## SCO5817 DNA hydrolase with mutT domain in Streptomyces coelicolor

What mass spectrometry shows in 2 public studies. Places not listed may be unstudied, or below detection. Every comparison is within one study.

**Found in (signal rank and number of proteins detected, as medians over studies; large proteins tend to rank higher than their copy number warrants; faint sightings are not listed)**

- cultured cells | no. 1000 of 2100 (2 studies, 690 to 1400)

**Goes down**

- Streptomyces coelicolor colonies grown on SFM agar; strain 2H1A vs wild type: 1.7× (n=3)
- Streptomyces coelicolor colonies grown on SFM agar; strain 2H1I vs wild type: 1.6× (n=3)
- Streptomyces coelicolor colonies grown on SFM agar; strain 8H1B vs wild type: 2.1× (n=3)
- Streptomyces coelicolor colonies grown on SFM agar; strain 9H1A vs wild type: 1.6× (n=3)
- Streptomyces coelicolor colonies grown on SFM agar; strain 9H1B vs wild type: 1.9× (n=3)